**CPA2 – Carbamoyl phosphate synthase arginine-specific large chain in Saccharomyces cerevisiae**

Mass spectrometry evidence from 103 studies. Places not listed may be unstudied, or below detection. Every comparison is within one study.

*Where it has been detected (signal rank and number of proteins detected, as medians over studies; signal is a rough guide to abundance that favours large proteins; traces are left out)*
- cultured cells [#210 of 2900 (90 studies, middle half 120 to 380)]
- meiotic cells [#290 of 2600 (1 study)]
- colonies [#610 of 2500 (1 study)]

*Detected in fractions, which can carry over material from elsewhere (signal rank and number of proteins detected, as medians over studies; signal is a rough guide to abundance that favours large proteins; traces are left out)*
- cultured cells, cytosol [#170 of 2600 (1 study)]
- cultured cells, chromatin [#240 of 4300 (2 studies, 180 to 310)]
- cultured cells, soluble fraction [#240 of 2200 (4 studies, 31 to 490)]
- cultured cells, ribosomes [#270 of 1900 (1 study)]
- cultured cells, 12,000 g pellet [#440 of 3600 (1 study)]
- cultured cells, 24,000 g pellet [#440 of 3400 (1 study)]
- cultured cells, polysome fraction F2 (disomes) [#250 of 920 (1 study)]
- cultured cells, 3,000 g pellet [#540 of 3900 (1 study)]
- cultured cells, 1,000 g pellet [#540 of 3900 (1 study)]
- cultured cells, monosome fraction F1 [#280 of 1000 (1 study)]
- cultured cells, 6,000 g pellet [#610 of 4000 (1 study)]
- cultured cells, mitochondria [#830 of 4100 (1 study)]
- cultured cells, insoluble fraction [#750 of 3000 (2 studies, 720 to 780)]
- cultured cells, 78,000 g pellet [#810 of 2800 (1 study)]
- cultured cells, nucleus [#890 of 3400 (2 studies, 830 to 960)]

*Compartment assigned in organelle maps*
- cytosol [yeast cells]

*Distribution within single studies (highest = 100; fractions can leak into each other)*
- fractions of cultured cells: whole 100, carbonate-washed membranes 17, crude membranes 15, ER membranes, Rtn1 immunoisolation 12
- fractions of cultured cells: cytosol 100, 3,000 g pellet 27, 1,000 g pellet 25, 6,000 g pellet 22, down to 78,000 g pellet 7

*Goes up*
- replicatively aged vs young cells, both in normal 2% dextrose — whole-cell extracts of Saccharomyces cerevisiae cells sorted by replicative age — 7.8x (n=3)
- replicatively aged vs young cells, both under caloric restriction — whole-cell extracts of Saccharomyces cerevisiae cells sorted by replicative age — 5.8x (n=3)
- 37 °C for 60 min vs 25 °C, Hsf1-depleted Msn2/4-deleted cells — Saccharomyces cerevisiae cells — 2x (n=3)
- Hsf1 depletion with Msn2/Msn4 deletion vs wild type, at 37 °C for 60 min — Saccharomyces cerevisiae cells — 3.4x (n=3)
- 42 °C for 30 min vs 25 °C, Hsf1-depleted Msn2/4-deleted cells — Saccharomyces cerevisiae anchor-away strain cells — 1.7x (n=3)
- Hsf1 depletion with Msn2/Msn4 deletion vs control strain, at 37 °C for 30 min — Saccharomyces cerevisiae anchor-away strain cells — 1.7x (n=3)
- ubc4 deletion vs wild type — exponentially growing Saccharomyces cerevisiae W303 cells in YEPD medium at 25 °C — 1.4x (n=3)
- pho81 deletion vs wild type, both under phosphate starvation — Saccharomyces cerevisiae W303-derived yeast cells — 2.5x (n=3)
- atg13 pho81 double deletion vs wild type, both under phosphate starvation — Saccharomyces cerevisiae W303-derived yeast cells — 2.4x (n=3)
- oleate vs glucose as carbon source — whole cells of Saccharomyces cerevisiae strain BY4741 — 1.6x (n=4)

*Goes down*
- nitrogen limitation (C/N 30) vs carbon limitation — Saccharomyces cerevisiae chemostat cultures at dilution rate 0.2 per hour — 1.5x (n=2)
- NatA knockout vs wild type, both grown on glycerol — BY4741 yeast cells — 5.6x (n=3)
- 12 °C vs 30 °C — Saccharomyces cerevisiae bioethanol strain Ethanol Red grown in anaerobic glucose-limited chemostats — 3.1x (n=3)
- 37 °C for 60 min vs 25 °C, wild type — Saccharomyces cerevisiae cells — 2.1x (n=3)
- 2 ug/ml tunicamycin (3 h) vs untreated — whole-cell homogenate of Saccharomyces cerevisiae (strain SSY122) cells grown in SCD medium — 1.6x (n=3)
- strain YSy764 vs wild-type BY4741, both in SCG medium — Saccharomyces cerevisiae cells — 2.1x (n=3)

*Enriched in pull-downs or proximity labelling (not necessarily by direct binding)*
- wild-type uS5-FTP pull-down vs FTP alone — FTP affinity purifications from Saccharomyces cerevisiae cells — 19x (n=4)
- His-Hsc82 pull-down vs untagged strain pull-down — cobalt-affinity pull-downs from UV-irradiated Saccharomyces cerevisiae W303 cells — 2.6x (n=3)
- ALFA-tagged Lcb1 lacking transmembrane helix 1 pull-down vs untagged control pull-down — anti-ALFA pull-downs from Saccharomyces cerevisiae cells — 4.2x (n=3)

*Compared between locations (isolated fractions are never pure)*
- pellet vs supernatant fraction, unstressed — high-speed sedimentation fractions of cross-linked lysate of Saccharomyces cerevisiae cells expressing Myc-tagged Tpk3 — 28x lower (n=3)
- Elo3-isolated ER membranes vs whole cell lysate — Saccharomyces cerevisiae cells expressing Elo3 bait grown in SCD complete medium — 2.9x lower (n=3)
- Rtn1-isolated ER membranes vs whole cell lysate — Saccharomyces cerevisiae cells expressing Rtn1 bait grown in SCD complete medium — 2.5x lower (n=3)